**Rab9 effector protein with kelch motifs (RABEPK) in Sus scrofa**

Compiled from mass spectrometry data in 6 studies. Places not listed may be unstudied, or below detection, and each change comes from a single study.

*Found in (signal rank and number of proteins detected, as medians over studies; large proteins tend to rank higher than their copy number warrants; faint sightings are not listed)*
lung; rank 2200 of 4600 (1 study)
pancreatic ductal organoids; rank 3200 of 8300 (1 study)
liver; rank 2900 of 5600 (1 study)
endometrium; rank 2900 of 5100 (1 study)
pituitary gland; rank 3600 of 6400 (1 study)
pancreas; rank 4800 of 6900 (1 study)